Bos taurus NPM2 Nucleophosmin/nucleoplasmin 2

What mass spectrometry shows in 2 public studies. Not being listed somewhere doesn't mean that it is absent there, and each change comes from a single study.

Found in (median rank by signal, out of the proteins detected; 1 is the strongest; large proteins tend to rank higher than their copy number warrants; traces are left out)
- 4-6 cell embryo; rank 180 of 1600 (1 study)
- 8-12 cell embryo; rank 220 of 1600 (1 study)
- embryo; rank 290 of 1700 (1 study)
- blastocyst; rank 1300 of 2000 (1 study)

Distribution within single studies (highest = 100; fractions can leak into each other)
- 4-6 cell embryo 100, 8-12 cell embryo 88, blastocyst 16